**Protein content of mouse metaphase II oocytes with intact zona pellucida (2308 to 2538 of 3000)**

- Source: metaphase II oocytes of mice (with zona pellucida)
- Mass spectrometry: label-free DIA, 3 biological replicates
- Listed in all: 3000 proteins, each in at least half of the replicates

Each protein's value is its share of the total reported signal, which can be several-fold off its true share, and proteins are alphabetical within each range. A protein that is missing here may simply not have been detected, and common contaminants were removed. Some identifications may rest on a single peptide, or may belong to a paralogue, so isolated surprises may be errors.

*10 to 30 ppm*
- Mitochondrial potassium channel ATP-binding subunit (Abcb8)
- Palmitoyl-protein thioesterase ABHD10, mitochondrial (Abhd10)
- (Lyso)-N-acylphosphatidylethanolamine lipase (Abhd4)
- BRISC complex subunit Abraxas 2 (Abraxas2)
- Acyl-coenzyme A thioesterase 13 (Acot13)
- Actin, alpha cardiac muscle 1 (Actc1/Acta1)
- Actin-like protein 6A (Actl6a)
- 1-acyl-sn-glycerol-3-phosphate acyltransferase epsilon (Agpat5)
- Dolichyl-phosphate beta-glucosyltransferase (Alg5)
- E3 ubiquitin-protein ligase AMFR (Amfr)
- Ankyrin repeat domain-containing protein 27 (Ankrd27)
- Serine/threonine-protein phosphatase 6 regulatory ankyrin repeat subunit B (Ankrd44)
- Anillin (Anln)
- AP-1 complex subunit gamma-1 (Ap1g1)
- AP-3 complex subunit mu-1 (Ap3m1)
- Adenine phosphoribosyltransferase (Aprt)
- Armadillo repeat-containing protein 6 (Armc6)
- Cyclic AMP-dependent transcription factor ATF-6 alpha (Atf6)
- ATP synthase F(0) complex subunit j, mitochondrial (Atp5mj)
- ATP synthase F(0) complex subunit k, mitochondrial (Atp5mk)
- V-type proton ATPase 116 kDa subunit a 2 (Atp6v0a2)
- Aurora kinase C (Aurkc)
- Calcyclin-binding protein (Cacybp)
- Calmodulin-regulated spectrin-associated protein 1 (Camsap1)
- Caspase-8 (Casp8)
- Chromobox protein homolog 2 (Cbx2)
- Coiled-coil domain-containing protein 186 (Ccdc186)
- G2/mitotic-specific cyclin-B1 (Ccnb1)
- Platelet glycoprotein 4 (Cd36)
- Cell division cycle protein 20 homolog (Cdc20)
- Cadherin-1 (Cdh1)
- Chromatin remodeling regulator CECR2 (Cecr2)
- Centrosomal protein CEP57L1 (Cep57l1)
- Chromodomain-helicase-DNA-binding protein 4 (Chd4)
- Chitinase domain-containing protein 1 (Chid1)
- Anamorsin (Ciapin1)
- Methylosome subunit pICln (Clns1a)
- Cap-specific mRNA (nucleoside-2'-O-)-methyltransferase 1 (Cmtr1)
- CCR4-NOT transcription complex subunit 6-like (Cnot6l)
- Conserved oligomeric Golgi complex subunit 1 (Cog1)
- Centrosomal P4.1-associated protein (Cpap)
- Cleavage and polyadenylation specificity factor subunit 4 (Cpsf4l)
- Crooked neck-like protein 1 (Crnkl1)
- Disabled homolog 2 (Dab2)
- Dynactin subunit 6 (Dctn6)
- Phospholipase DDHD1 (Ddhd1)
- DENN domain-containing protein 11 (Dennd11)
- DENN domain-containing protein 1A (Dennd1a)
- ATP-dependent DNA/RNA helicase DHX36 (Dhx36)
- DNA (cytosine-5)-methyltransferase 3-like (Dnmt3l)
- Protein Dr1 (Dr1)
- Developmentally-regulated GTP-binding protein 2 (Drg2)
- EH domain-containing protein 1 (Ehd1)
- EH domain-containing protein 3 (Ehd3)
- eIF-2-alpha kinase GCN2 (Eif2ak4)
- EARP and GARP complex-interacting protein 1 (Eipr1)
- Very long chain fatty acid elongase 1 (Elovl1)
- Echinoderm microtubule-associated protein-like 4 (Eml4)
- Ectonucleoside triphosphate diphosphohydrolase 6 (Entpd6)
- Band 4.1-like protein 3 (Epb41l3)
- Band 4.1-like protein 5 (Epb41l5)
- Epidermal growth factor receptor substrate 15 (Eps15)
- Endoplasmic reticulum-Golgi intermediate compartment protein 3 (Ergic3)
- Erlin-1 (Erlin1)
- Separin (Espl1)
- Electron transfer flavoprotein-ubiquinone oxidoreductase, mitochondrial (Etfdh)
- Protein FAM13C (Fam13c)
- Protein FAM234A (Fam234a)
- Fatty acyl-CoA reductase 1 (Far1)
- Fatty acid synthase (Fasn)
- rRNA 2'-O-methyltransferase fibrillarin (Fbl)
- Ferredoxin-2, mitochondrial (Fdx2)
- NADPH:adrenodoxin oxidoreductase, mitochondrial (Fdxr)
- Fidgetin-like protein 1 (Fignl1)
- Fragile X messenger ribonucleoprotein 1 (Fmr1)
- Formin-binding protein 1-like (Fnbp1l)
- FERM domain-containing protein 8 (Frmd8)
- Golgi-specific brefeldin A-resistance guanine nucleotide exchange factor 1 (Gbf1)
- Gap junction alpha-4 protein (Gja4)
- Golgin subfamily A member 4 (Golga4)
- Glycerol-3-phosphate acyltransferase 2, mitochondrial (Gpat2)
- G patch domain-containing protein 11 (Gpatch11)
- Glycerophosphocholine phosphodiesterase GPCPD1 (Gpcpd1)
- Phospholipid hydroperoxide glutathione peroxidase GPX4 (Gpx4)
- Growth factor receptor-bound protein 2 (Grb2)
- Transcription initiation factor IIB (Gtf2b)
- Histone H1.1 (H1-1)
- Hydroxyacyl-coenzyme A dehydrogenase, mitochondrial (Hadh)
- Hydroxyacylglutathione hydrolase, mitochondrial (Hagh)
- Hepatoma-derived growth factor-related protein 2 (Hdgfl2)
- Haloacid dehalogenase-like hydrolase domain-containing protein 2 (Hdhd2)
- HEAT repeat-containing protein 6 (Heatr6)
- Protein Hikeshi (Hikeshi)
- Adenosine 5'-monophosphoramidase HINT3 (Hint3)
- High mobility group protein HMG-I/HMG-Y (Hmga1)
- Heterogeneous nuclear ribonucleoprotein D-like (Hnrnpdl)
- 3-keto-steroid reductase/17-beta-hydroxysteroid dehydrogenase 7 (Hsd17b7)
- IgE-binding protein (Iap)
- Interleukin-1 receptor accessory protein (Il1rap)
- Interleukin enhancer-binding factor 2 (Ilf2)
- Isochorismatase domain-containing protein 1 (Isoc1)
- Integrin alpha-2 (Itga2)
- Integrin beta-5 (Itgb5)
- Inositol-tetrakisphosphate 1-kinase (Itpk1)
- Protein jagged-1 (Jag1)
- Protein jagunal homolog 1 (Jagn1)
- Kinesin-1 heavy chain (Kif5b)
- Keratin, type I cytoskeletal 19 (Krt19)
- L-2-hydroxyglutarate dehydrogenase, mitochondrial (L2hgdh)
- DNA ligase 1 (Lig1)
- Lipoyl amidotransferase LIPT1, mitochondrial (Lipt1)
- Lysophospholipid acyltransferase LPCAT4 (Lpcat4)
- MAD2L1-binding protein (Mad2l1bp)
- Microtubule-associated protein 1 light chain 3 beta (Map1lc3b)
- Methylmalonyl-CoA epimerase, mitochondrial (Mcee)
- Germinal-center associated nuclear protein (Mcm3ap)
- Mediator of RNA polymerase II transcription subunit 15 (Med15)
- Mitochondrial pyruvate carrier 1 (Mpc1)
- Large ribosomal subunit protein bL12m (Mrpl12)
- Small ribosomal subunit protein mS34 (Mrps34)
- DNA mismatch repair protein Msh2 (Msh2)
- Mitochondrial peptide methionine sulfoxide reductase (Msra)
- Cytochrome c oxidase subunit 3 (mt-Co3)
- ATP synthase F(0) complex subunit 8 (Mtatp8)
- Myotrophin (Mtpn)
- Metaxin-2 (Mtx2)
- MYG1 exonuclease (Myg1)
- Condensin complex subunit 2 (Ncaph)
- Nuclear receptor coactivator 4 (Ncoa4)
- NADH dehydrogenase [ubiquinone] 1 beta subcomplex subunit 5, mitochondrial (Ndufb5)
- NADH dehydrogenase [ubiquinone] 1 beta subcomplex subunit 9 (Ndufb9)
- NADH dehydrogenase [ubiquinone] iron-sulfur protein 4, mitochondrial (Ndufs4)
- Protein NEDD1 (Nedd1)
- Ninjurin-2 (Ninj2)
- Omega-amidase NIT2 (Nit2)
- Glycylpeptide N-tetradecanoyltransferase 1 (Nmt1)
- Nucleolar and coiled-body phosphoprotein 1 (Nolc1)
- RNA cytosine C(5)-methyltransferase NSUN2 (Nsun2)
- FMR1-interacting protein NUFIP2 (Nufip2)
- Nuclear pore complex protein Nup155 (Nup155)
- Nucleoporin Nup37 (Nup37)
- Nuclear pore glycoprotein p62 (Nup62)
- Oxysterol-binding protein-related protein 8 (Osbpl8)
- Pericentrin (Pcnt)
- Choline-phosphate cytidylyltransferase A (Pcyt1a/Pcyt1b)
- Phosphatidylinositol-binding clathrin assembly protein (Picalm)
- Plakophilin-3 (Pkp3)
- DNA polymerase delta catalytic subunit (Pold1)
- DNA polymerase delta subunit 2 (Pold2)
- Serine/threonine-protein phosphatase PP1-gamma catalytic subunit (Ppp1cc)
- PRAME like 29 (Pramel29)
- Peroxiredoxin-4 (Prdx4)
- 5'-AMP-activated protein kinase subunit gamma-1 (Prkag1)
- cAMP-dependent protein kinase type II-alpha regulatory subunit (Prkar2a)
- Protein arginine N-methyltransferase 7 (Prmt7)
- Pre-mRNA-processing-splicing factor 8 (Prpf8)
- Proteasome activator complex subunit 4 (Psme4)
- Proline/serine-rich coiled-coil protein 1 (Psrc1)
- Prostaglandin reductase 2 (Ptgr2)
- Tyrosine-protein phosphatase non-receptor type 6 (Ptpn6)
- Putative peptidyl-tRNA hydrolase PTRHD1 (Ptrhd1)
- Transcriptional activator protein Pur-alpha (Pura)
- Retinoic acid early-inducible protein 1-alpha (Raet1a/Raet1b/Raet1c/…)
- Ran-binding protein 3 (Ranbp3)
- Ras association domain-containing protein 5 (Rassf5)
- Rbmxl2
- Oligoribonuclease, mitochondrial (Rexo2)
- N-acetylaspartylglutamate synthase A (Rimkla)
- Rho-associated protein kinase 1 (Rock1)
- Large ribosomal subunit protein P1 (Rplp1)
- Ribosomal protein S6 kinase alpha-3 (Rps6ka3)
- Ribonucleoside-diphosphate reductase subunit M2 (Rrm2)
- Protein S100-A11 (S100a11)
- Protein S100-A14 (S100a14)
- Sec1 family domain-containing protein 2 (Scfd2)
- Secernin-2 (Scrn2)
- Translocation protein SEC63 homolog (Sec63)
- Protein Shroom2 (Shroom2)
- Mothers against decapentaplegic homolog 2 (Smad2/Smad3/Smad9)
- SWI/SNF-related matrix-associated actin-dependent regulator of chromatin subfamily A containing DEAD/H box 1 (Smarcad1)
- Single-strand selective monofunctional uracil DNA glycosylase (Smug1)
- Synaptosomal-associated protein 29 (Snap29)
- U1 small nuclear ribonucleoprotein A (Snrpa)
- Small nuclear ribonucleoprotein-associated protein B (Snrpb/Snrpn)
- Snurportin-1 (Snupn)
- Sorting nexin-11 (Snx11)
- Sorting nexin-16 (Snx16)
- Sorbin and SH3 domain-containing protein 2 (Sorbs2)
- Protein Spindly (Spdl1)
- Spectrin beta chain, non-erythrocytic 1 (Sptbn1)
- Signal recognition particle subunit SRP54 (Srp54)
- Signal recognition particle subunit SRP72 (Srp72)
- Serrate RNA effector molecule homolog (Srrt)
- RNA polymerase II subunit A C-terminal domain phosphatase SSU72 (Ssu72)
- StAR-related lipid transfer protein 7, mitochondrial (Stard7)
- Syntaxin-16 (Stx16)
- Synaptopodin (Synpo)
- Protein TANC1 (Tanc1)
- Probable tRNA(His) guanylyltransferase (Thg1l)
- Tight junction protein 1 (Tjp1)
- Transmembrane emp24 domain-containing protein 3 (Tmed3)
- Putative divalent cation/proton antiporter TMEM165 (Tmem165)
- Transmembrane protein 19 (Tmem19)
- Transmembrane protein 43 (Tmem43)
- Protein disulfide-isomerase TMX3 (Tmx3)
- Trafficking protein particle complex subunit 11 (Trappc11)
- E3 ubiquitin-protein ligase TRIM33 (Trim33)
- E3 ubiquitin-protein ligase TRIP12 (Trip12)
- Triple QxxK/R motif-containing protein (Triqk)
- Gamma-taxilin (Txlng)
- UDP-N-acetylhexosamine pyrophosphorylase-like protein 1 (Uap1l1)
- NEDD8-activating enzyme E1 catalytic subunit (Uba3)
- Ubiquitin-conjugating enzyme E2 T (Ube2t)
- Ubiquitin conjugation factor E4 A (Ube4a)
- Uridine 5'-monophosphate synthase (Umps)
- Regulator of nonsense transcripts 2 (Upf2)
- Ubiquitin carboxyl-terminal hydrolase 46 (Usp46)
- Deubiquitinating protein VCPIP1 (Vcpip1)
- Spermatogenesis-defective protein 39 homolog (Vipas39)
- Vitamin K epoxide reductase complex subunit 1 (Vkorc1)
- Intermembrane lipid transfer protein VPS13A (Vps13a)
- Vacuolar protein sorting-associated protein 51 homolog (Vps51)
- von Willebrand factor A domain-containing protein 8 (Vwa8)
- pre-mRNA 3' end processing protein WDR33 (Wdr33)
- WD repeat domain 86 (Wdr86)
- Pre-mRNA-splicing regulator WTAP (Wtap)
- Synaptobrevin homolog YKT6 (Ykt6)
- YTH domain-containing protein 1 (Ythdc1)
- Zinc finger CCCH domain-containing protein 15 (Zc3h15)
- Zinc finger Ran-binding domain-containing protein 2 (Zranb2)
- Zinc finger SWIM domain-containing protein 3 (Zswim3)